## Uncharacterized protein (FTN_0429) in Francisella tularensis [A0Q517]

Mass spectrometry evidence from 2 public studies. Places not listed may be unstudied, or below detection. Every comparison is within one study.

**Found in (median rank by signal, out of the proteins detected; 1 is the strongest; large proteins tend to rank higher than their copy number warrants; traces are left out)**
cultured cells | rank 450 of 1300 (1 study)

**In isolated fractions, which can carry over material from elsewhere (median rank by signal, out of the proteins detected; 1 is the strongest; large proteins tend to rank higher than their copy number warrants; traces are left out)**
cultured cells, membranes | rank 290 of 1100 (1 study)

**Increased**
lpxD1 null mutant vs wild type, both at 21 °C [membrane-enriched fraction of Francisella tularensis subsp. novicida U112 cultures]: 1.6-fold (n=3)